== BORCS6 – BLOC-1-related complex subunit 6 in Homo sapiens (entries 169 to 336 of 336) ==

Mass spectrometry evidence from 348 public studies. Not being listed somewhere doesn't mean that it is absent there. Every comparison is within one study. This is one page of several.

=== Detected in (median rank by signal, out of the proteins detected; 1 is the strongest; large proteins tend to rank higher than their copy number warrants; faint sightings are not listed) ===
* LP-1 cells — #4900 of 8100 (1 study)
* MDA-MB-468 cells — #5600 of 11000 (1 study)
* fibroblasts — #4700 of 7500 (2 studies, 4400 to 5000)
* LNCaP cells — #4800 of 7700 (2 studies, 4300 to 5300)
* VL-17A cells — #4300 of 6100 (1 study)
* colon cancer cells — #4300 of 6100 (1 study)
* HFFF-TERT fibroblasts (Homo sapiens with Human betaherpesvirus 5) — #4800 of 7800 (1 study)
* BE(2)-C cells — #4700 of 7400 (1 study)
* DLD-1 cells — #5300 of 9300 (2 studies, 4600 to 6000)
* colorectal tumor — #5500 of 10000 (1 study)
* Flp-In 293 cells — #4800 of 7700 (1 study)
* ARPE-19 cells — #5000 of 8300 (1 study)
* enteroids — #4400 of 6300 (1 study)
* A2780 cells — #4800 of 7600 (2 studies, 4700 to 4900)
* K562 cells — #4800 of 7500 (7 studies, 2200 to 5700)
* SH-SY5Y cells — #5100 of 8400 (5 studies, 3900 to 6600)
* liver sinusoidal endothelial cells — #4600 of 6800 (1 study)
* endothelial colony forming cells — #5100 of 8300 (1 study)
* SW480 cells — #5100 of 8200 (4 studies, 3000 to 6200)
* hTERT RPE-1 cells — #5000 of 7800 (2 studies)
* HaCaT cells (Homo sapiens with Human alphaherpesvirus 1) — #4600 of 6600 (1 study)
* head and neck squamous cell carcinoma tumor — #5400 of 9200 (1 study)
* iPSC-derived dopaminergic neurons — #5300 of 8800 (1 study)
* T-ALL cells — #4900 of 7500 (1 study)
* HCT116 cells — #5100 of 7900 (4 studies, 3800 to 6700)
* osteoblasts — #4800 of 7100 (1 study)
* H1299 cells — #5000 of 7500 (2 studies, 4900 to 5100)
* SW620 cells — #5100 of 7900 (1 study)
* fibroblasts (Homo sapiens with Human betaherpesvirus 5) — #4800 of 6900 (1 study)
* cultured cancer cells — #5300 of 8300 (1 study)
* lentoid bodies — #5400 of 8700 (1 study)
* pancreatic tumor — #5300 of 8200 (2 studies, 5200 to 5500)
* placenta barrier model — #4900 of 7000 (1 study)
* 1BR3-hTERT cells — #5100 of 7400 (1 study)
* NCI-H1975 cells — #5300 of 7900 (1 study)
* urothelial cells (Homo sapiens with BK polyomavirus) — #5100 of 7500 (1 study)
* HT-29 cells — #5800 of 9400 (2 studies, 5600 to 5900)
* PC-3 cells — #5200 of 7600 (3 studies, 3700 to 5800)
* HAP1 cells — #5200 of 7800 (2 studies, 4500 to 5900)
* urothelial cells — #5200 of 7500 (1 study)
* T-REx-293 cells — #5700 of 8900 (1 study)
* IMR-90 cells — #5200 of 7500 (1 study)
* HEK293 Flp-In cells — #5500 of 8400 (1 study)
* HMy2.C1R cells — #5400 of 7700 (1 study)
* OVCAR-3 cells — #5700 of 8700 (2 studies, 4900 to 6500)
* 1321N1 cells — #6400 of 11000 (1 study)
* KYSE-270 cells — #5600 of 8300 (1 study)
* prefrontal cortex — #5800 of 8500 (1 study)
* Flp-In T-REx 293 cells — #5700 of 8300 (1 study)
* A549 cells (Homo sapiens with Influenza A virus) — #5900 of 8600 (1 study)
* foreskin fibroblasts — #6200 of 9000 (1 study)

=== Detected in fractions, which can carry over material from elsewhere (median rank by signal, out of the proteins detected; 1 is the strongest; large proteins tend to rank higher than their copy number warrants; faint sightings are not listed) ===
* HEK293T cells, lysosomes — #95 of 2700 (1 study)
* ARPE-19 cells, extracellular vesicles — #390 of 1700 (1 study)
* K562 cells, lysosomes — #640 of 3700 (1 study)
* A549 cells, late endosomes (Homo sapiens with Influenza A virus) — #1200 of 7200 (1 study)
* neuroblastoma xenograft, plasma membrane — #1100 of 4400 (1 study)
* NGP cells, plasma membrane — #1300 of 5500 (1 study)
* NBL-S cells, plasma membrane — #1400 of 4800 (1 study)

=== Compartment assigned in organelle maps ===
* lysosome — HEK293 cells, iNeurons
* endoplasmic reticulum (UniProt gives lysosome) — A549 cells

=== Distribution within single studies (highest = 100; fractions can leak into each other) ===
* TALL-104 cells 100, Kasumi-2 cells 97, Kasumi-10 cells 74, MN-60 cells 73, down to NALL-1 cells 36
* HEK293T cells 100, RPE1 cells 76, HCT116 cells 63, U2OS cells 40
* SNU-387 cells 100, PH5CH hepatocytes 84, Hep3B cells 81, HuH-6 cells 72, down to SNU-182 cells 30
* SNU-387 cells 100, PH5CM-LTb1 cells 93, PH5CH cells 84, Hep3B cells 81, down to SNU-182 cells 30

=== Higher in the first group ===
* 6 Gy irradiation (48 h) vs untreated, in PBRM1 knockout cells [human 1BR3-hTERT immortalized fibroblasts]: 1.4× (n=2)
* vemurafenib (24 h) vs untreated [human A375 melanoma cells]: 1.7× (n=3)
* gefitinib (48 h) vs untreated, both with control siRNA [human A431 epidermoid carcinoma cells]: 1.3× (n=3)
* 1% O2 vs 20% O2 for 7 days [primary human coronary artery endothelial cells cultured for 7 days]: 2× (n=5)
* cortical organoids (IDMA medium) vs undifferentiated iPSCs [10-week cortical organoids differentiated from human induced pluripotent stem cells vs human induced pluripotent stem cells (UCLiOO017-A-1 line)]: 2.1× (n=3)
* Torin plus ATR inhibitor vs Torin alone [cultured human cells (FamC set)]: 1.3× (n=4)
* conversion into adipocyte-like cells vs non-converted fibroblasts [normal human dermal fibroblasts cultured in vitro]: 18× (n=6)
* 14 days of differentiation (PBS) vs undifferentiated [human neural stem cells differentiated in culture for 14 days vs human neural stem cells in culture]: 2× (n=3)
* auxin-induced UPF1 depletion (24 h) vs DMSO [human HCT116 cells with auxin-inducible degron-tagged UPF1]: 1.6× (n=4)
* cPDS vs untreated [human HEK293T cells]: 1.5× (n=5)
* day 7 vs day 0 of differentiation [human imBMEP-A immortalized bone marrow erythroid progenitor cells]: 3.1× (n=8)
* Inflachromene (5 days) vs untreated [proliferative early-passage human IMR90 lung fibroblasts]: 1.6× (n=3)
* serum starvation (0.01% FBS, 1 day) vs complete medium [proliferative early-passage human IMR90 lung fibroblasts]: 1.7× (n=3)
* induced hepatocytes vs iPSCs, both control [induced hepatocytes differentiated from human iPSCs in culture vs human induced pluripotent stem cells]: 1.7× (n=5)
* Ngn2-induced neurons (18 days) vs hiPSCs [human hiPSC-derived Ngn2-induced neurons vs human hiPSCs]: 2.8× (n=2)
* day 1 vs day 0 of neuronal differentiation [H9 human embryonic stem cells differentiating into induced neurons by NGN2 induction]: 1.4× (n=2)
* day 2 vs day 0 of neuronal differentiation [H9 human embryonic stem cells differentiating into induced neurons by NGN2 induction]: 1.6× (n=2)
* day 4 vs day 0 of neuronal differentiation [H9 human embryonic stem cells differentiating into induced neurons by NGN2 induction]: 1.6× (n=2)
* day 6 vs day 0 of neuronal differentiation [H9 human embryonic stem cells differentiating into induced neurons by NGN2 induction]: 1.6× (n=2); this study has 3 more such comparisons
* day 7 of neuronal induction vs undifferentiated iPSCs [human iPSC-derived cells carrying doxycycline-inducible NGN2, cultured feeder-free]: 2.6× (n=3)
* day 14 of neuronal induction vs undifferentiated iPSCs [human iPSC-derived cells carrying doxycycline-inducible NGN2, cultured feeder-free]: 1.6× (n=3)
* day 17 of differentiation vs day 0 [human induced pluripotent stem cells differentiated into keratinocytes in culture]: 1.6× (n=5)
* day 7 of neuronal differentiation vs undifferentiated iPSCs [human KOLF2.1J iPSCs differentiated into neurons in culture]: 2.7× (n=5)
* day 10 of neuronal differentiation vs undifferentiated iPSCs [human KOLF2.1J iPSCs differentiated into neurons in culture]: 3.2× (n=5)
* day 14 of neuronal differentiation vs undifferentiated iPSCs [human KOLF2.1J iPSCs differentiated into neurons in culture]: 3.1× (n=5)
* day 21 of neuronal differentiation vs undifferentiated iPSCs [human KOLF2.1J iPSCs differentiated into neurons in culture]: 3× (n=5)
* day 28 of neuronal differentiation vs undifferentiated iPSCs [human KOLF2.1J iPSCs differentiated into neurons in culture]: 2.3× (n=5)
* day 4 of differentiation vs day 0 iPSCs [human Ff-I01 iPSCs differentiated into hepatocyte-like cells in 2D culture]: 2.7× (n=2)
* day 7 of differentiation vs day 0 iPSCs [human Ff-I01 iPSCs differentiated into hepatocyte-like cells in 2D culture]: 3× (n=3)
* day 9 of differentiation vs day 0 iPSCs [human Ff-I01 iPSCs differentiated into hepatocyte-like cells in 2D culture]: 3.4× (n=3)
* day 11 of differentiation vs day 0 iPSCs [human Ff-I01 iPSCs differentiated into hepatocyte-like cells in 2D culture]: 3.7× (n=3); this study has 3 more such comparisons
* differentiation day 3 (72 h) vs proliferating myoblasts (day -1) [immortalized human KM155C25 skeletal muscle satellite cells]: 1.4× (n=3)
* differentiation day 4 (96 h) vs proliferating myoblasts (day -1) [immortalized human KM155C25 skeletal muscle satellite cells]: 1.6× (n=3)
* hypoxia (1% O2) vs normoxia [mitochondria isolated from human MCF-7 cells]: 2.7×
* palbociclib (7 days) vs DMSO, in serum-containing medium [human MDA-MB-231 breast cancer cells]: 1.6× (n=2)
* formalin-fixed paraffin-embedded vs fresh frozen preservation [WHO grade I meningioma tumour tissue from patients]: 1.8× (n=8)
* YKL-06-102 (24 h) vs DMSO [human MM.1S multiple myeloma cells]: 1.3× (n=2)
* day 10 vs day 1 of differentiation, without IGF1 [primary human myotubes differentiated in culture from skeletal muscle myoblasts in serum-free medium]: 1.7× (n=4)
* day 10 vs day 1 of differentiation, with IGF1 [primary human myotubes differentiated in culture from skeletal muscle myoblasts in serum-free medium]: 1.6× (n=4)
* 500 nM brequinar (7 days) vs DMSO [human PaTu-8902 pancreatic cancer cells]: 1.5× (n=3)
* 5 uM brequinar (24 h) vs DMSO [human PaTu-8988T pancreatic cancer cells]: 1.4× (n=3)
* day 3 vs day 0 of neuronal induction, 2D culture [human ReNcell neural stem cells differentiated into neurons]: 1.4× (n=2)
* differentiation for 10 days vs undifferentiated, wild type [human SH-SY5Y neuroblastoma cells]: 2.2× (n=3)
* Sertoli cell only syndrome vs obstructive azoospermia with normal spermatogenesis [formalin-fixed paraffin-embedded testis biopsies from men with azoospermia]: 4.1× (n=9)
* PMA-differentiated M0 macrophages vs undifferentiated THP-1 monocytes [PMA-differentiated human THP-1 macrophages vs human THP-1 cells]: 2.2× (n=3)
* aging vs control [human WI-38 fibroblast cells]: 2×

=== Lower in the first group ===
* PeS-9 (4 µM, 48 h) vs DMSO vehicle [human 22Rv1 prostate cancer cells]: 1.5× (n=3)
* EBV infection (2 days) vs uninfected [primary B cells isolated from human peripheral blood and cultured]: 1.4× (n=3)
* EBV infection (4 days) vs uninfected [primary B cells isolated from human peripheral blood and cultured]: 1.6× (n=3)
* EBV infection (7 days) vs uninfected [primary B cells isolated from human peripheral blood and cultured]: 1.7× (n=3)
* invasive carcinoma vs FOXJ1-negative epithelium [laser-microdissected epithelial cells from human fallopian tube lesions and high-grade serous carcinoma]: 2.2× (n=6)
* ATP5MG-tFT expression vs no fusion protein [human HEK293 Flp-In T-REx cells]: 4.3× (n=4)
* MG132 vs DMSO in cysteine-free medium [human HEK293T cells]: 1.6× (n=4)
* LYSET knockout vs wild type [lysosomes purified from human HEK293T cells]: 3.3× (n=3)
* HNF4A DNA-binding domain deletion vs wild type, at day 9 [hepatic progenitor cells (day 9 of differentiation) derived from human embryonic stem cells]: 1.5× (n=4)
* HNF4A DNA-binding domain deletion vs wild type, at day 16 [immature hepatocytes (day 16 of differentiation) derived from human embryonic stem cells]: 1.7× (n=4)
* ATG12 knockout vs wild type [day-12 induced neurons derived from human H9 embryonic stem cells]: 1.3× (n=3)
* iPSC 201B7 vs parental dermal fibroblasts [human induced pluripotent stem cells 201B7 vs human dermal fibroblasts HDF1388 in culture]: 2.8× (n=3)
* ATP6V1E1 knockdown vs non-targeting control [lysosomes isolated by Lyso-IP from human K562 CRISPRi cells (total lysosomal extract)]: 1.3× (n=3)
* imatinib-resistant ImR vs parental K562, both drug-free [human K562 chronic myeloid leukemia cells and their imatinib-resistant derivative ImR]: 1.3× (n=4)
* long-term estrogen deprivation vs parental regular medium [human MCF7 breast cancer cells]: 1.6× (n=3)
* acinar cell carcinoma vs normal [formalin-fixed paraffin-embedded pancreas tissue from people]: 2.5× (n=9)
* pancreatoblastoma vs normal [formalin-fixed paraffin-embedded pancreas tissue from people]: 3.5× (n=9)
* pancreatic ductal adenocarcinoma vs normal [formalin-fixed paraffin-embedded pancreas tissue from people]: 3× (n=9)
* PC3 prostate cancer cells vs benign RWPE-1 cells, both in MEM [human PC3 prostate cancer cells vs human RWPE-1 benign prostate epithelial cells]: 1.8× (n=3)
* chronic vs acute stimulation at day 6 [in vitro stimulated primary human T cells]: 2.2× (n=3)
* Semliki Forest virus infection vs mock [human THP-1 cells]: 2.1× (n=4)
* TA shRNA knockdown vs no knockdown, both with doxycycline for 9 days [human WaGa Merkel cell carcinoma cells]: quantified only in control (n=3)

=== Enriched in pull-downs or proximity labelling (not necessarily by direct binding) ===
* APEX-KCNK3 pull-down vs YFP or empty-vector control [streptavidin pull-downs of biotinylated proteins from human cells expressing APEX constructs]: quantified only in APEX-KCNK3 (n=3)
* HA lysosome IP vs FLAG control IP, both DMSO-treated [lysosome immunoprecipitates (LysoIP, HA-tagged) from patient-derived glioblastoma stem-like cells vs FLAG-tag control immunoprecipitates from patient-derived glioblastoma stem-like cells]: quantified only in HA DMSO (n=4)
* HA lysosome IP vs FLAG control IP, both mepazine-treated [lysosome immunoprecipitates (LysoIP, HA-tagged) from patient-derived glioblastoma stem-like cells vs FLAG-tag control immunoprecipitates from patient-derived glioblastoma stem-like cells]: quantified only in HA mepazine (n=4)
* APEX2-CFTR WT pull-down vs non-transfected cells [streptavidin pull-downs of biotinylated proteins from human HEK293 cells]: quantified only in APEX2-CFTR WT (n=3)
* GlcNAz labeling vs no GlcNAz [GlcNAz click-chemistry pull-downs from human HEK293T cells]: 4.4× (n=3)
* BirA*-PHF21A pull-down vs BirA*-NLS [streptavidin pull-downs from human HEK293T cells transiently expressing BirA* fusion proteins]: quantified only in PHF21A bait (n=3)
* TMEM192-3xHA vs TMEM192-2xFLAG IP, in parental cells [lysosome immunoprecipitations from human 293T cells expressing tagged TMEM192]: quantified only in PAR HA LysoIP (n=4)
* TMEM192-3xHA vs TMEM192-2xFLAG IP, in TECPR2 mutant cells [lysosome immunoprecipitations from human 293T cells expressing tagged TMEM192]: quantified only in MUT HA LysoIP (n=4)
* lysosomal APEX2 (LAMP1) vs cytosolic APEX2 (NES) [streptavidin pull-downs of APEX2-biotinylated proteins from human HEK293T cells]: 6.1× (n=3)
* late endosome/lysosome APEX2 (LAMTOR1) vs cytosolic APEX2 (NES) [streptavidin pull-downs of APEX2-biotinylated proteins from human HEK293T cells]: 2.8× (n=3)
* NUDT5-3xFlag pull-down vs untagged control pull-down [anti-FLAG pull-downs from human HEK293T cells]: 3.2× (n=3, technical repeats)
* NUDT5 Y74F-3xFlag pull-down vs untagged control pull-down [anti-FLAG pull-downs from human HEK293T cells]: 2.6× (n=3, technical repeats)

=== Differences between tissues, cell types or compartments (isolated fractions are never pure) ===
* late vs early endosomes, infected without amphotericin B [Homo sapiens A549 cells]: 3.4× higher (n=3)
* HepG2 cells vs PH5CH hepatocytes [Homo sapiens]: 2.3× lower (n=3)
* PC3 vs 22RV1 cells, both vehicle controls in full medium [Homo sapiens]: 3.9× lower (n=2)

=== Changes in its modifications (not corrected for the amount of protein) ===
* S168 phosphorylation (Q96GS4): 10% serum (10 min) vs untreated [human HaCaT cells]: 2.2× higher (n=4)
* S168 phosphorylation (Q96GS4): Salmonella infection (30 min) vs uninfected [human HCT116 cells]: 2.6× higher (n=3)
* S168 phosphorylation (Q96GS4): Salmonella infection (2 h) vs uninfected [human HCT116 cells]: 2.6× higher (n=3)
* S168 phosphorylation (Q96GS4): MRTX1257 (24 h) vs DMSO [human MIA PaCa-2 pancreatic cancer cells]: 1.5× higher (n=4)
* S168 phosphorylation (Q96GS4): 10% serum (10 min) vs untreated [human ML-1 cells]: 1.8× lower (n=4)
* S168 phosphorylation (Q96GS4): 2 µM rosiglitazone vs solvent control [differentiated human SGBS adipocytes at day 12]: 4.5× higher (n=4)
* S181 phosphorylation (Q96GS4): vvDD-IL2 vaccinia virus infection vs mock [human PANC-1 pancreatic carcinoma cells]: 1.8× higher (n=4)
* S93 phosphorylation (Q96GS4): SCF (30 min) vs untreated [human skin-derived mast cells cultured from skin]: 1.7× higher (n=3)
* S93 phosphorylation (Q96GS4): SCF (30 min) vs untreated [human skin-derived mast cells cultured from foreskin tissue]: 1.7× higher (n=3)
* T196 phosphorylation (Q96GS4): CRP-XL (10 µg/ml, 5 min) vs resting [washed blood platelets from healthy adult volunteers]: 1.4× higher (n=5)
* T196 phosphorylation (Q96GS4): prostaglandin E2 vs untreated [human primary CD8+ T cells]: 1.7× higher (n=5)
* T196 phosphorylation (Q96GS4): 10% serum (10 min) vs untreated [human DLD-1 cells]: 1.8× higher (n=4)
* T196 phosphorylation (Q96GS4): 10% serum (10 min) vs untreated [human HaCaT cells]: 2.7× higher (n=4)
* T196 phosphorylation (Q96GS4): Salmonella infection (30 min) vs uninfected [human HCT116 cells]: 1.9× higher (n=3)
* T196 phosphorylation (Q96GS4): Salmonella infection (2 h) vs uninfected [human HCT116 cells]: 1.9× higher (n=3)
* T196 phosphorylation (Q96GS4): glucagon vs vehicle [human hepatocellular carcinoma cells, phosphopeptide-enriched]: 13× higher (n=4)
* T196 phosphorylation (Q96GS4): 10% serum (10 min) vs untreated [human MIA PaCa-2 cells]: 1.8× higher (n=4)
* T196 phosphorylation (Q96GS4): 2 µM rosiglitazone vs solvent control [differentiated human SGBS adipocytes at day 12]: 12× higher (n=4)
* T196 phosphorylation (Q96GS4): differentiated adipocytes (solvent) vs preadipocytes [differentiated human SGBS adipocytes at day 12 vs human SGBS preadipocytes]: 8.2× lower (n=4)
* T196 phosphorylation (Q96GS4): 4 days vs 0 min of differentiation [human pluripotent stem cells differentiating into cerebral organoids]: 1.4× higher (n=4)
* T196 phosphorylation (Q96GS4): 8 days vs 0 min of differentiation [human pluripotent stem cells differentiating into cerebral organoids]: 1.6× higher (n=4)